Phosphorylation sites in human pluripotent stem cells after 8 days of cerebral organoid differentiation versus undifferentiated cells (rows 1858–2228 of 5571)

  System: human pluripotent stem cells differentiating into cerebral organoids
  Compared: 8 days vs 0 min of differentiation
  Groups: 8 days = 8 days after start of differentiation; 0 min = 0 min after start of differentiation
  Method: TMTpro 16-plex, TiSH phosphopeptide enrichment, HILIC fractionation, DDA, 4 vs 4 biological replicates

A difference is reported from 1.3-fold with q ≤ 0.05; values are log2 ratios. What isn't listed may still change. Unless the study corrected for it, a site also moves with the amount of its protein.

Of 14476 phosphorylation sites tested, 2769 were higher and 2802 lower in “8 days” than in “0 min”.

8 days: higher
  ADGRL2 T1132 [O95490] [+1.0, 2/2 agree, q=0.01]
  SRC S17 [P12931] [+1.0, 4/4 agree, q=0.0005]
  PHLDB1 S563 [Q86UU1] [+1.0, 4/4 agree, q=0.0004]
  TLE4 S208 [Q04727] [+1.0, 4/4 agree, q=0.0002]
  NCOR1 S1234 [O75376] [+1.0, 3/3 agree, q=0.001]
  SYMPK T1257 [Q92797] [+1.0, 4/4 agree, q=0.0006]
  MAP1B S1312 [P46821] [+1.0, 4/4 agree, q=0.002]
  RILPL1 S346 [Q5EBL4] [+1.0, 2/2 agree, q=0.02]
  BRD7 S621 [Q9NPI1] [+1.0, 4/4 agree, q=0.0006]
  PANK2 S189 [Q9BZ23] [+1.0, 3/3 agree, q=0.005]
  PANK2 S169 [Q9BZ23] [+1.0, 4/4 agree, q=0.0008]
  NAV1 S964 [Q8NEY1] [+1.0, 2/2 agree, q=0.009]
  DBNL T291 [Q9UJU6] [+1.0, 4/4 agree, q=0.0007]
  ATP2B1 S1177 [P20020] [+1.0, 4/4 agree, q=0.001]
  TLE4 S222 [Q04727] [+1.0, 3/3 agree, q=0.001]
  ACLY S459 [P53396] [+1.0, 2/2 agree, q=0.006]
  NHSL3 S161 [Q9P206] [+1.0, 3/3 agree, q=0.003]
  PHF2 S681 [O75151] [+1.0, 3/3 agree, q=0.02]
  SREK1 S427 [Q8WXA9] [+1.0, 4/4 agree, q=0.001]
  SUFU S349 [Q9UMX1] [+1.0, 2/2 agree, q=0.009]
  MARK1 S666 [Q9P0L2] [+1.0, 4/4 agree, q=0.002]
  DOCK1 S1679 [Q14185] [+1.0, 4/4 agree, q=0.008]
  LCA5 S42 [Q86VQ0] [+1.0, 4/4 agree, q=0.001]
  ATP2B1 S1182 [P20020] [+1.0, 4/4 agree, q=0.001]
  TP53BP1 S1101 [Q12888] [+1.0, 4/4 agree, q=0.001]
  KIAA1217 T1793 [Q5T5P2] [+1.0, 2/2 agree, q=0.006]
  RSRC2 S105 [Q7L4I2] [+1.0, 4/4 agree, q=0.002]
  CTNNA1 T654 [P35221] [+1.0, 3/3 agree, q=0.007]
  SYNE2 S2781 [Q8WXH0] [+1.0, 4/4 agree, q=0.002]
  PKP2 S183 [Q99959] [+1.0, 2/2 agree, q=0.02]
  DUSP16 S501 [Q9BY84] [+1.0, 3/3 agree, q=0.008]
  SIK3 S626 [Q9Y2K2] [+1.0, 4/4 agree, q=0.0005]
  FBXO42 S488 [Q6P3S6] [+1.0, 4/4 agree, q=0.0003]
  CRTC3 S329 [Q6UUV7] [+1.0, 4/4 agree, q=0.001]
  MLLT6 S258 [P55198] [+1.0, 2/2 agree, q=0.01]
  LRFN4 S626 [Q6PJG9] [+1.0, 4/4 agree, q=0.001]
  BCL7C S97 [Q8WUZ0] [+1.0, 3/3 agree, q=0.002]
  CAMSAP2 S1268 [Q08AD1] [+1.0, 3/3 agree, q=0.003]
  HNRNPA1 S6 [P09651] [+1.0, 4/4 agree, q=0.001]
  NMT2 S38 [O60551] [+1.0, 4/4 agree, q=0.0004]
  C2CD5 S307 [Q86YS7] [+1.0, 3/3 agree, q=0.002]
  NHSL3 T162 [Q9P206] [+1.0, 3/3 agree, q=0.004]
  SCRIB S1140 [A0A0G2JNZ2] [+1.0, 4/4 agree, q=0.002]
  ZNF641 S356 [Q96N77] [+1.0, 3/3 agree, q=0.005]
  PPA2 S316 [Q9H2U2] [+1.0, 4/4 agree, q=0.002]
  NFATC4 S334 [Q14934] [+1.0, 2/2 agree, q=0.04]
  MTMR3 S647 [Q13615] [+1.0, 3/3 agree, q=0.002]
  CLASP2 S327 [O75122] [+1.0, 4/4 agree, q=0.001]
  CEP170 S466 [Q5SW79] [+1.0, 4/4 agree, q=0.0004]
  EFNB1 S283 [P98172] [+1.0, 2/2 agree, q=0.02]
  CLASP1 S649 [Q7Z460] [+1.0, 4/4 agree, q=0.003]
  GNG12 S7 [Q9UBI6] [+1.0, 2/2 agree, q=0.01]
  LUC7L2 S18 [Q9Y383] [+1.0, 4/4 agree, q=0.001]
  SPATA13 S78 [Q96N96] [+1.0, 3/3 agree, q=0.003]
  ATAT1 S315 [Q5SQI0] [+1.0, 4/4 agree, q=0.0005]
  YWHAG T70 [P61981] [+1.0, 3/3 agree, q=0.003]
  MAP3K7 S389 [O43318] [+1.0, 4/4 agree, q=0.003]
  TBC1D5 S43 [Q92609] [+1.0, 3/3 agree, q=0.003]
  FOXK1 S101 [P85037] [+1.0, 4/4 agree, q=0.002]
  TBC1D5 S522 [Q92609] [+1.0, 4/4 agree, q=0.001]
  SIPA1L2 S1478 [Q9P2F8] [+1.0, 4/4 agree, q=0.001]
  KBTBD11 S107 [O94819] [+1.0, 4/4 agree, q=0.007]
  SAFB S619 [Q15424] [+1.0, 4/4 agree, q=0.0005]
  FAM171A1 T448 [Q5VUB5] [+1.0, 2/2 agree, q=0.006]
  TP53INP1 S156 [Q96A56] [+1.0, 4/4 agree, q=0.004]
  NAP1L1 T62 [P55209] [+1.0, 4/4 agree, q=0.0004]
  TSC2 T1462 [P49815] [+1.0, 3/3 agree, q=0.01]
  CTCF T289 [P49711] [+1.0, 2/2 agree, q=0.009]
  PHACTR4 S590 [Q8IZ21] [+1.0, 3/3 agree, q=0.002]
  CAPZA2 S9 [P47755] [+1.0, 3/3 agree, q=0.003]
  BNIP3L S118 [O60238] [+1.0, 2/2 agree, q=0.02]
  NCOR1 S1281 [O75376] [+1.0, 4/4 agree, q=0.0009]
  MAP1B S2209 [P46821] [+1.0, 4/4 agree, q=0.0005]
  IQSEC1 S925 [Q6DN90] [+1.0, 4/4 agree, q=0.005]
  RANBP3 S126 [Q9H6Z4] [+1.0, 4/4 agree, q=0.0003]
  ZNF609 S467 [O15014] [+1.0, 4/4 agree, q=0.0008]
  TP53BP1 S265 [Q12888] [+1.0, 4/4 agree, q=0.0004]
  CHD4 S1308 [Q14839] [+1.0, 4/4 agree, q=0.0007]
  CTNND2 S1072 [Q9UQB3] [+1.0, 4/4 agree, q=0.002]
  ARAP3 S235 [Q8WWN8] [+1.0, 3/3 agree, q=0.03]
  PHLDB1 S430 [Q86UU1] [+1.0, 4/4 agree, q=0.005]
  NACAD S1298 [O15069] [+1.0, 2/2 agree, q=0.005]
  NCOA5 S51 [Q9HCD5] [+1.0, 2/2 agree, q=0.01]
  IFT43 S78 [Q96FT9] [+1.0, 4/4 agree, q=0.002]
  LMNB2 S316 [Q03252] [+1.0, 2/2 agree, q=0.01]
  TTC28 S47 [Q96AY4] [+1.0, 3/3 agree, q=0.004]
  TP53RK T8 [Q96S44] [+1.0, 2/2 agree, q=0.01]
  ADGRL2 S1334 [O95490] [+1.0, 4/4 agree, q=0.02]
  SRSF4 S431 [Q08170] [+1.0, 4/4 agree, q=0.001]
  MAP1B T948 [P46821] [+1.0, 4/4 agree, q=0.004]
  CCNY S83 [Q8ND76] [+1.0, 4/4 agree, q=0.004]
  ZBTB17 S120 [Q13105] [+1.0, 3/3 agree, q=0.001]
  RHBDF1 S76 [Q96CC6] [+1.0, 2/2 agree, q=0.01]
  RBM15B S641 [Q8NDT2] [+1.0, 4/4 agree, q=0.001]
  IQGAP1 S330 [P46940] [+1.0, 3/3 agree, q=0.002]
  PDS5B S1361 [Q9NTI5] [+1.0, 3/3 agree, q=0.001]
  ZNF362 S410 [Q5T0B9] [+1.0, 2/2 agree, q=0.01]
  TACC2 S2512 [O95359] [+1.0, 4/4 agree, q=0.004]
  MAPK6 S386 [Q16659] [+1.0, 3/3 agree, q=0.006]
  ZNF521 S1187 [Q96K83] [+1.0, 4/4 agree, q=0.009]
  FLNA S2414 [P21333] [+1.0, 3/3 agree, q=0.005]
  PPA2 S317 [Q9H2U2] [+1.0, 4/4 agree, q=0.0005]
  PI4KA S1436 [P42356] [+1.0, 4/4 agree, q=0.002]
  FARP1 S427 [Q9Y4F1] [+1.0, 4/4 agree, q=0.005]
  NEK1 S837 [Q96PY6] [+1.0, 4/4 agree, q=0.0005]
  AGAP3 S538 [Q96P47] [+1.0, 4/4 agree, q=0.002]
  TATDN2 S51 [Q93075] [+1.0, 4/4 agree, q=0.0008]
  VGLL4 S52 [Q14135] [+1.0, 4/4 agree, q=0.0005]
  CRTC3 S62 [Q6UUV7] [+0.9, 4/4 agree, q=0.0005]
  ATAT1 S276 [Q5SQI0] [+0.9, 4/4 agree, q=0.001]
  PHF2 S899 [O75151] [+0.9, 3/3 agree, q=0.006]
  TASOR S979 [Q9UK61] [+0.9, 3/3 agree, q=0.001]
  RAF1 S43 [P04049] [+0.9, 4/4 agree, q=0.0009]
  NEK9 T333 [Q8TD19] [+0.9, 4/4 agree, q=0.0008]
  FLNB S2478 [O75369] [+0.9, 2/2 agree, q=0.03]
  NCOA2 S655 [Q15596] [+0.9, 3/3 agree, q=0.003]
  CLIP2 S923 [Q9UDT6] [+0.9, 4/4 agree, q=0.001]
  EXOSC7 S177 [Q15024] [+0.9, 3/3 agree, q=0.002]
  FLNA S966 [P21333] [+0.9, 2/2 agree, q=0.02]
  H1-4 T4 [P10412] [+0.9, 4/4 agree, q=0.003]
  CRACD T1048 [Q6ZU35] [+0.9, 2/2 agree, q=0.009]
  GBF1 S1790 [Q92538] [+0.9, 3/3 agree, q=0.002]
  GCFC2 S180 [P16383] [+0.9, 4/4 agree, q=0.001]
  ZNF777 S623 [Q9ULD5] [+0.9, 4/4 agree, q=0.0004]
  TP53BP1 T548 [Q12888] [+0.9, 4/4 agree, q=0.001]
  HNRNPH1 T107 [P31943] [+0.9, 4/4 agree, q=0.006]
  ANP32A S17 [P39687] [+0.9, 3/3 agree, q=0.01]
  DUSP6 S331 [Q16828] [+0.9, 3/3 agree, q=0.01]
  CAP2 T311 [P40123] [+0.9, 4/4 agree, q=0.002]
  TOMM22 S15 [Q9NS69] [+0.9, 4/4 agree, q=0.005]
  HNRNPA1 S4 [P09651] [+0.9, 4/4 agree, q=0.001]
  TUT4 S49 [Q5TAX3] [+0.9, 4/4 agree, q=0.003]
  ZNF768 S160 [Q9H5H4] [+0.9, 4/4 agree, q=0.0003]
  HMGN1 S86 [P05114] [+0.9, 4/4 agree, q=0.0005]
  HTATSF1 S676 [O43719] [+0.9, 4/4 agree, q=0.004]
  NCOR1 S1472 [O75376] [+0.9, 4/4 agree, q=0.0005]
  MTMR1 S646 [Q13613] [+0.9, 4/4 agree, q=0.0006]
  PLEKHA6 S867 [Q9Y2H5] [+0.9, 3/3 agree, q=0.04]
  HIVEP1 S2681 [F5H212] [+0.9, 2/2 agree, q=0.01]
  NEO1 S1401 [Q92859] [+0.9, 4/4 agree, q=0.001]
  BCL9 T155 [O00512] [+0.9, 4/4 agree, q=0.0004]
  RREB1 S1167 [Q92766] [+0.9, 2/2 agree, q=0.01]
  MAPK6 S189 [Q16659] [+0.9, 4/4 agree, q=0.004]
  EXOC2 S431 [Q96KP1] [+0.9, 3/3 agree, q=0.002]
  PLEKHA5 S596 [Q9HAU0] [+0.9, 2/2 agree, q=0.01]
  SAFB S604 [Q15424] [+0.9, 4/4 agree, q=0.0007]
  IRF2BP2 S175 [Q7Z5L9] [+0.9, 4/4 agree, q=0.0005]
  CASKIN1 S882 [Q8WXD9] [+0.9, 4/4 agree, q=0.002]
  ARID4A S557 [P29374] [+0.9, 2/2 agree, q=0.02]
  HNRNPC S182 [P07910] [+0.9, 4/4 agree, q=0.0009]
  ABCC4 T646 [O15439] [+0.9, 4/4 agree, q=0.0005]
  MIB1 S416 [Q86YT6] [+0.9, 2/2 agree, q=0.009]
  HTATSF1 S721 [O43719] [+0.9, 4/4 agree, q=0.01]
  TTC33 T194 [Q6PID6] [+0.9, 4/4 agree, q=0.004]
  TP53BP1 S525 [Q12888] [+0.9, 4/4 agree, q=0.0005]
  ZC3H13 S407 [Q5T200] [+0.9, 2/2 agree, q=0.009]
  CHAMP1 S145 [Q96JM3] [+0.9, 4/4 agree, q=0.02]
  HNRNPUL2 S193 [Q1KMD3] [+0.9, 4/4 agree, q=0.0008]
  NCOR1 T1367 [O75376] [+0.9, 3/3 agree, q=0.002]
  KIF1B S1454 [O60333] [+0.9, 3/3 agree, q=0.002]
  HMBS S15 [P08397] [+0.9, 4/4 agree, q=0.0009]
  GRIP1 S43 [Q9Y3R0] [+0.9, 4/4 agree, q=0.0005]
  ZKSCAN8 S193 [Q15776] [+0.9, 4/4 agree, q=0.0005]
  PDS5B T1223 [Q9NTI5] [+0.9, 2/2 agree, q=0.005]
  PXN S258 [P49023] [+0.9, 3/3 agree, q=0.004]
  MTMR6 S589 [Q9Y217] [+0.9, 2/2 agree, q=0.01]
  PPP1R18 S224 [Q6NYC8] [+0.9, 4/4 agree, q=0.003]
  WIZ S1017 [O95785] [+0.9, 4/4 agree, q=0.0003]
  CEP170 S359 [Q5SW79] [+0.9, 4/4 agree, q=0.001]
  PLXNA1 S1795 [Q9UIW2] [+0.9, 2/2 agree, q=0.01]
  CDK18 S132 [Q07002] [+0.9, 3/3 agree, q=0.01]
  ZNF768 S139 [Q9H5H4] [+0.9, 3/3 agree, q=0.002]
  PRKD1 S205 [Q15139] [+0.9, 4/4 agree, q=0.002]
  PHF10 S50 [Q8WUB8] [+0.9, 4/4 agree, q=0.0008]
  GRIP1 S433 [Q9Y3R0] [+0.9, 3/3 agree, q=0.003]
  ERBIN S852 [Q96RT1] [+0.9, 4/4 agree, q=0.002]
  RSBN1 S93 [Q5VWQ0] [+0.9, 4/4 agree, q=0.01]
  DMWD T461 [Q09019] [+0.9, 3/3 agree, q=0.003]
  ZBED4 S624 [O75132] [+0.9, 4/4 agree, q=0.003]
  LARP7 S300 [Q4G0J3] [+0.9, 4/4 agree, q=0.001]
  HTATSF1 S616 [O43719] [+0.9, 4/4 agree, q=0.003]
  CRTC3 S370 [Q6UUV7] [+0.9, 3/3 agree, q=0.002]
  STK10 S20 [O94804] [+0.9, 2/2 agree, q=0.03]
  CLASP1 S600 [Q7Z460] [+0.9, 4/4 agree, q=0.0005]
  MED1 S1433 [Q15648] [+0.9, 2/2 agree, q=0.01]

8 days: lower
  CDC20 T70 [Q12834] [-0.9, 4/4 agree, q=0.001]
  BPTF S763 [Q12830] [-0.9, 4/4 agree, q=0.0006]
  WDHD1 S868 [O75717] [-0.9, 4/4 agree, q=0.0006]
  USP36 T581 [Q9P275] [-0.9, 2/2 agree, q=0.02]
  RBM15 S765 [Q96T37] [-0.9, 4/4 agree, q=0.002]
  LUZP1 S423 [Q86V48] [-0.9, 4/4 agree, q=0.004]
  MGA S1457 [Q8IWI9] [-0.9, 4/4 agree, q=0.0009]
  ZNF589 S190 [Q86UQ0] [-0.9, 3/3 agree, q=0.005]
  HTATSF1 S403 [O43719] [-0.9, 4/4 agree, q=0.002]
  SMARCC1 S432 [Q92922] [-0.9, 3/3 agree, q=0.005]
  PPM1H S221 [Q9ULR3] [-0.9, 4/4 agree, q=0.0008]
  MAP7 S335 [Q14244] [-0.9, 4/4 agree, q=0.001]
  TCEB3 T371 [A0A024RAC6] [-0.9, 4/4 agree, q=0.006]
  MCM2 S381 [P49736] [-0.9, 3/3 agree, q=0.02]
  CEBPZ S629 [Q03701] [-0.9, 4/4 agree, q=0.0005]
  VRK3 S129 [Q8IV63] [-0.9, 4/4 agree, q=0.02]
  ASCC3 T2197 [Q8N3C0] [-0.9, 3/3 agree, q=0.009]
  LYN S11 [P07948] [-0.9, 4/4 agree, q=0.005]
  AEBP2 S390 [Q6ZN18] [-0.8, 4/4 agree, q=0.0006]
  AUTS2 S956 [Q8WXX7] [-0.8, 4/4 agree, q=0.007]
  SHANK2 T106 [H7C1X5] [-0.8, 2/2 agree, q=0.02]
  NUP153 S343 [P49790] [-0.8, 3/3 agree, q=0.003]
  ZBTB8A S167 [Q96BR9] [-0.8, 3/3 agree, q=0.003]
  SWAP70 S312 [Q9UH65] [-0.8, 2/2 agree, q=0.02]
  OTUD4 S893 [Q01804] [-0.8, 3/3 agree, q=0.004]
  TJP1 T363 [Q07157] [-0.8, 4/4 agree, q=0.0008]
  SLK S779 [Q9H2G2] [-0.8, 4/4 agree, q=0.0007]
  UFD1 S247 [Q92890] [-0.8, 4/4 agree, q=0.004]
  DNMT3B T383 [Q9UBC3] [-0.8, 2/2 agree, q=0.02]
  FMNL1 S184 [O95466] [-0.8, 2/2 agree, q=0.01]
  ZC3HC1 S407 [Q86WB0] [-0.8, 2/2 agree, q=0.02]
  SRRM2 S1483 [Q9UQ35] [-0.8, 4/4 agree, q=0.02]
  NPAT T1350 [Q14207] [-0.8, 4/4 agree, q=0.007]
  KIF20B S1588 [Q96Q89] [-0.8, 4/4 agree, q=0.001]
  HTR1A S245 [P08908] [-0.8, 4/4 agree, q=0.02]
  DTL S676 [Q9NZJ0] [-0.8, 4/4 agree, q=0.003]
  INADL S522 [A0A2R8Y549] [-0.8, 4/4 agree, q=0.0009]
  PPP1R13L S113 [Q8WUF5] [-0.8, 2/2 agree, q=0.02]
  DNTTIP2 T232 [Q5QJE6] [-0.8, 4/4 agree, q=0.003]
  KDM5C T1358 [P41229] [-0.8, 2/2 agree, q=0.02]
  ARHGAP11A T323 [Q6P4F7] [-0.8, 3/3 agree, q=0.003]
  DLGAP1 S169 [O14490] [-0.8, 4/4 agree, q=0.01]
  POM121 T497 [Q96HA1] [-0.8, 4/4 agree, q=0.002]
  KATNA1 T81 [O75449] [-0.8, 3/3 agree, q=0.004]
  JPH1 S452 [Q9HDC5] [-0.8, 4/4 agree, q=0.001]
  TUT1 S133 [Q9H6E5] [-0.8, 4/4 agree, q=0.003]
  DPYSL3 T514 [Q14195] [-0.8, 4/4 agree, q=0.01]
  CARMIL1 S1360 [Q5VZK9] [-0.8, 4/4 agree, q=0.0009]
  TRIP12 S169 [A0A6Q8PHK0] [-0.8, 4/4 agree, q=0.0009]
  RANBP2 T1992 [P49792] [-0.8, 3/3 agree, q=0.006]
  NOL6 S811 [Q9H6R4] [-0.8, 3/3 agree, q=0.007]
  PALM3 S436 [A6NDB9] [-0.8, 3/3 agree, q=0.003]
  RBM28 S713 [Q9NW13] [-0.8, 4/4 agree, q=0.002]
  BOD1L1 T1354 [Q8NFC6] [-0.8, 4/4 agree, q=0.002]
  METTL3 S30 [Q86U44] [-0.8, 2/2 agree, q=0.02]
  NCOR2 T1455 [Q9Y618] [-0.8, 4/4 agree, q=0.002]
  ACIN1 S828 [Q9UKV3] [-0.8, 4/4 agree, q=0.02]
  MAP7D3 S185 [Q8IWC1] [-0.8, 4/4 agree, q=0.0005]
  C1QBP S213 [Q07021] [-0.8, 3/3 agree, q=0.01]
  PPP1R13L S395 [Q8WUF5] [-0.8, 4/4 agree, q=0.005]
  EIF4B S93 [P23588] [-0.8, 2/2 agree, q=0.04]
  PLCB3 S1105 [Q01970] [-0.8, 4/4 agree, q=0.003]
  FLNA T2336 [P21333] [-0.8, 4/4 agree, q=0.002]
  AUTS2 T1200 [Q8WXX7] [-0.8, 4/4 agree, q=0.0007]
  OPLAH T151 [O14841] [-0.8, 4/4 agree, q=0.005]
  ARHGEF16 S174 [Q5VV41] [-0.8, 4/4 agree, q=0.003]
  PCDH1 S973 [Q08174] [-0.8, 4/4 agree, q=0.005]
  TSC2 S960 [P49815] [-0.8, 2/2 agree, q=0.01]
  L1RE1 S27 [Q9UN81] [-0.8, 4/4 agree, q=0.007]
  RIF1 S2161 [Q5UIP0] [-0.8, 4/4 agree, q=0.002]
  TCOF1 S583 [Q13428] [-0.8, 4/4 agree, q=0.001]
  ZC3H4 T1210 [Q9UPT8] [-0.8, 3/3 agree, q=0.005]
  CD2AP S510 [Q9Y5K6] [-0.8, 4/4 agree, q=0.0007]
  ZC3HC1 T28 [Q86WB0] [-0.8, 4/4 agree, q=0.002]
  NASP S497 [P49321] [-0.8, 4/4 agree, q=0.003]
  DNAJC19 S70 [Q96DA6] [-0.8, 4/4 agree, q=0.0007]
  NOLC1 S538 [Q14978] [-0.8, 4/4 agree, q=0.0008]
  PNISR T297 [Q8TF01] [-0.8, 3/3 agree, q=0.003]
  TCOF1 S906 [Q13428] [-0.8, 4/4 agree, q=0.002]
  RAB11FIP5 S296 [Q9BXF6] [-0.8, 4/4 agree, q=0.004]
  ZNF687 S374 [Q8N1G0] [-0.8, 4/4 agree, q=0.001]
  HUWE1 S3248 [Q7Z6Z7] [-0.8, 2/2 agree, q=0.03]
  RANBP2 S1993 [P49792] [-0.8, 4/4 agree, q=0.0009]
  SLTM T74 [Q9NWH9] [-0.8, 3/3 agree, q=0.009]
  BOD1L1 S2905 [Q8NFC6] [-0.8, 4/4 agree, q=0.0007]
  RPS6 S244 [P62753] [-0.8, 2/2 agree, q=0.01]
  TCOF1 T230 [Q13428] [-0.8, 2/2 agree, q=0.008]
  SHISA2 S278 [Q6UWI4] [-0.8, 3/3 agree, q=0.004]
  MPHOSPH6 T147 [Q99547] [-0.8, 4/4 agree, q=0.008]
  SMTN S277 [P53814] [-0.8, 3/3 agree, q=0.007]
  BNC2 S403 [Q6ZN30] [-0.8, 2/2 agree, q=0.01]
  SH3BP4 S244 [Q9P0V3] [-0.8, 2/2 agree, q=0.01]
  KIF11 T926 [P52732] [-0.8, 4/4 agree, q=0.0006]
  FAM178A T551 [A0A3B3IRS8] [-0.8, 4/4 agree, q=0.002]
  PARP2 S34 [Q9UGN5] [-0.8, 4/4 agree, q=0.001]
  AP3D1 S688 [O14617] [-0.8, 4/4 agree, q=0.0008]
  WDR62 S982 [O43379] [-0.8, 4/4 agree, q=0.004]
  BRCA2 S93 [P51587] [-0.8, 4/4 agree, q=0.001]
  KNOP1 S387 [Q1ED39] [-0.8, 4/4 agree, q=0.002]
  PHB2 S267 [Q99623] [-0.8, 3/3 agree, q=0.004]
  TFAM S177 [Q00059] [-0.8, 3/3 agree, q=0.007]
  RIF1 S1810 [Q5UIP0] [-0.8, 4/4 agree, q=0.005]
  NCL S619 [P19338] [-0.8, 4/4 agree, q=0.001]
  SRFBP1 S203 [Q8NEF9] [-0.8, 4/4 agree, q=0.001]
  PPM1H T113 [Q9ULR3] [-0.8, 4/4 agree, q=0.0008]
  SIPA1L1 T239 [O43166] [-0.8, 3/3 agree, q=0.004]
  LUZP1 T702 [Q86V48] [-0.8, 2/2 agree, q=0.04]
  BRAP S117 [Q7Z569] [-0.8, 4/4 agree, q=0.005]
  KIF18B S682 [Q86Y91] [-0.8, 4/4 agree, q=0.03]
  MYBBP1A S1290 [Q9BQG0] [-0.8, 4/4 agree, q=0.007]
  ZNF814 S87 [A0A087WWD1] [-0.8, 3/3 agree, q=0.04]
  TCOF1 T914 [Q13428] [-0.8, 4/4 agree, q=0.0007]
  UTP14A S569 [Q9BVJ6] [-0.8, 2/2 agree, q=0.01]
  SRRM2 S820 [Q9UQ35] [-0.8, 4/4 agree, q=0.003]
  LMO7 S1593 [Q8WWI1] [-0.8, 4/4 agree, q=0.008]
  MAP7 T277 [Q14244] [-0.8, 4/4 agree, q=0.01]
  MRFAP1L2 S21 [B2RBV5] [-0.8, 2/2 agree, q=0.02]
  KIF1A S937 [Q12756] [-0.8, 4/4 agree, q=0.0007]
  JPT2 S30 [Q9H910] [-0.8, 2/2 agree, q=0.02]
  PCDH18 S891 [Q9HCL0] [-0.8, 2/2 agree, q=0.02]
  PRPF40A S888 [O75400] [-0.8, 4/4 agree, q=0.0008]
  ZMYND8 S547 [Q9ULU4] [-0.8, 4/4 agree, q=0.0005]
  MKI67 S1679 [P46013] [-0.8, 4/4 agree, q=0.0007]
  UHRF2 S667 [Q96PU4] [-0.8, 3/3 agree, q=0.03]
  SLC17A5 S16 [Q9NRA2] [-0.8, 2/2 agree, q=0.01]
  RPAP1 S72 [Q9BWH6] [-0.8, 2/2 agree, q=0.03]
  FNBP1L S295 [Q5T0N5] [-0.8, 4/4 agree, q=0.0005]
  TEX10 T29 [Q9NXF1] [-0.8, 4/4 agree, q=0.0007]
  MKI67 S1861 [P46013] [-0.8, 4/4 agree, q=0.003]
  OSBPL11 T27 [Q9BXB4] [-0.8, 4/4 agree, q=0.002]
  ZNF217 S795 [O75362] [-0.8, 4/4 agree, q=0.0006]
  LMO7 S280 [Q8WWI1] [-0.8, 2/2 agree, q=0.02]
  SCML2 S267 [Q9UQR0] [-0.8, 4/4 agree, q=0.003]
  GTF3C2 S132 [Q8WUA4] [-0.8, 2/2 agree, q=0.02]
  NAV2 S1257 [A0A0A0MTL4] [-0.8, 3/3 agree, q=0.003]
  RAB39B S200 [Q96DA2] [-0.8, 3/3 agree, q=0.008]
  NOC2L S672 [Q9Y3T9] [-0.8, 4/4 agree, q=0.0008]
  MAP7D3 S441 [Q8IWC1] [-0.8, 4/4 agree, q=0.0007]
  SORBS1 S89 [Q9BX66] [-0.8, 4/4 agree, q=0.003]
  NUFIP2 S572 [Q7Z417] [-0.8, 4/4 agree, q=0.0005]
  OPTN S177 [Q96CV9] [-0.8, 2/2 agree, q=0.03]
  SIPA1L1 S1270 [O43166] [-0.8, 4/4 agree, q=0.0005]
  CARMIL1 S1067 [Q5VZK9] [-0.8, 3/3 agree, q=0.009]
  PPAN S359 [Q9NQ55] [-0.8, 4/4 agree, q=0.0007]
  SIPA1L1 T209 [O43166] [-0.8, 2/2 agree, q=0.01]
  MKI67 S1329 [P46013] [-0.8, 2/2 agree, q=0.02]
  NCL T121 [P19338] [-0.8, 4/4 agree, q=0.001]
  ATAD5 S86 [Q96QE3] [-0.8, 4/4 agree, q=0.002]
  RANBP2 T1644 [P49792] [-0.8, 3/3 agree, q=0.004]
  TCOF1 T249 [Q13428] [-0.8, 4/4 agree, q=0.003]
  TNIK S707 [Q9UKE5] [-0.8, 4/4 agree, q=0.003]
  QSER1 S1211 [Q2KHR3] [-0.8, 4/4 agree, q=0.002]
  LAS1L S238 [Q9Y4W2] [-0.8, 4/4 agree, q=0.0007]
  MSH6 S321 [P52701] [-0.8, 3/3 agree, q=0.02]
  HSPD1 S67 [P10809] [-0.8, 3/3 agree, q=0.005]
  UTP14A S437 [Q9BVJ6] [-0.8, 3/3 agree, q=0.003]
  BCL6 S333 [P41182] [-0.8, 3/3 agree, q=0.01]
  PRX S133 [Q9BXM0] [-0.8, 2/2 agree, q=0.04]
  SHB Y246 [Q15464] [-0.8, 2/2 agree, q=0.01]
  RTKN2 S571 [Q8IZC4] [-0.8, 3/3 agree, q=0.003]
  RPS6 S236 [P62753] [-0.8, 4/4 agree, q=0.002]
  LRRFIP1 S521 [Q32MZ4] [-0.8, 2/2 agree, q=0.02]
  CHMP2B S199 [Q9UQN3] [-0.8, 4/4 agree, q=0.0006]
  KAT6A S812 [Q92794] [-0.8, 4/4 agree, q=0.001]
  CDC20 S104 [Q12834] [-0.8, 3/3 agree, q=0.02]
  RPP38 S235 [P78345] [-0.8, 4/4 agree, q=0.01]
  CEP170B S513 [J3KQR7] [-0.8, 2/2 agree, q=0.01]
  UBAP2L S608 [Q14157] [-0.8, 4/4 agree, q=0.0006]
  AKAP1 S444 [Q92667] [-0.8, 3/3 agree, q=0.008]
  CDKL5 S497 [O76039] [-0.8, 2/2 agree, q=0.02]
  PHLDB1 S334 [Q86UU1] [-0.8, 3/3 agree, q=0.005]
  TTF1 S65 [Q15361] [-0.8, 3/3 agree, q=0.007]
  VASH2 S332 [Q86V25] [-0.8, 4/4 agree, q=0.002]
  MED12 S655 [Q93074] [-0.8, 2/2 agree, q=0.05]
  SLTM S539 [Q9NWH9] [-0.8, 2/2 agree, q=0.01]
  AFDN S1455 [P55196] [-0.8, 4/4 agree, q=0.002]
  PRRC2C S1246 [Q9Y520] [-0.8, 3/3 agree, q=0.003]
  MAGI1 S1379 [Q96QZ7] [-0.8, 4/4 agree, q=0.001]
  TOP2A S1377 [P11388] [-0.8, 4/4 agree, q=0.001]
  ORC1 T375 [Q13415] [-0.8, 4/4 agree, q=0.007]
  KIF1A S1312 [Q12756] [-0.8, 4/4 agree, q=0.001]
  DBI S2 [P07108] [-0.8, 4/4 agree, q=0.004]
  NASP S421 [P49321] [-0.8, 4/4 agree, q=0.005]
  SLC1A5 S535 [Q15758] [-0.8, 4/4 agree, q=0.005]
  CCDC14 S670 [Q49A88] [-0.8, 4/4 agree, q=0.002]
  CEP170B S773 [J3KQR7] [-0.8, 3/3 agree, q=0.007]